psb28, Photosystem II reaction center Psb28 protein, Phaeodactylum tricornutum

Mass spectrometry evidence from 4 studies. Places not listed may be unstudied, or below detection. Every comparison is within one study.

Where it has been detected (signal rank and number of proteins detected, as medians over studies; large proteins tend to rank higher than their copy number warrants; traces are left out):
- cultured cells (Phaeodactylum tricornutum with Rhodophyticola sp.): rank 540 of 4600 (1 study)
- cultured cells (Phaeodactylum tricornutum with Marinobacter sp.): rank 590 of 4300 (1 study)
- cultured cells: rank 640 of 3100 (4 studies, 55 to 2200)